**nsun-2 – tRNA (cytosine(34)-C(5))-methyltransferase in Caenorhabditis elegans [Q9BL15]**

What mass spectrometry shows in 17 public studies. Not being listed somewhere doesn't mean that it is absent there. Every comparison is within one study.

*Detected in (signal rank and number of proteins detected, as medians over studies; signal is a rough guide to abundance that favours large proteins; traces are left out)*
  whole animal: rank 570 of 4700 (4 studies, 470 to 710)
  young adult: rank 510 of 3000 (2 studies, 460 to 550)
  embryo: rank 550 of 1900 (1 study)
  whole organism: rank 990 of 4300 (4 studies, 970 to 1000)
  gonad: rank 810 of 2500 (1 study)
  whole worm: rank 620 of 1400 (1 study)
  intestine: rank 930 of 2100 (1 study)
  L4 larva: rank 830 of 1700 (1 study)
  adult worm: rank 990 of 2100 (1 study)

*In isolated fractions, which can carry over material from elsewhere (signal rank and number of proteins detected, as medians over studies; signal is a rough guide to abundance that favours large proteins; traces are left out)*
  whole animal, insoluble fraction: rank 820 of 3900 (1 study)
  whole-animal lysate, soluble fraction: rank 860 of 4000 (1 study)

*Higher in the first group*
  added Hsp16.2 vs no added chaperone [insoluble fraction of lysate from non-synchronized hsp-17 deletion Caenorhabditis elegans heated at 37 °C]: 4.1-fold (n=4)
  added Sip1 vs no added chaperone [insoluble fraction of lysate from non-synchronized hsp-17 deletion Caenorhabditis elegans heated at 37 °C]: 3.5-fold (n=4)

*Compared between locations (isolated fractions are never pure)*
  gonad vs intestine, tissue pooled from five worms [Caenorhabditis elegans]: 3.5-fold higher (n=4)